Rattus norvegicus 60S ribosomal protein L22 (LOC100360057)

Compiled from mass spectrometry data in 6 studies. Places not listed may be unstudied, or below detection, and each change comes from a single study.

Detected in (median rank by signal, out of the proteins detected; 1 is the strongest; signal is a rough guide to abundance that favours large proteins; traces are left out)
PC12 cells  #340 of 3600 (1 study)
thymus  #540 of 3800 (1 study)
heart  #1700 of 4400 (2 studies, 980 to 2400)
neurointermediate lobe of pituitary  #3200 of 7000 (1 study)

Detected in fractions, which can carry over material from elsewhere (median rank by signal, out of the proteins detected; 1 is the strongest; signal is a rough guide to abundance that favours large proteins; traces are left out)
spleen, extracellular matrix extract  #130 of 480 (1 study)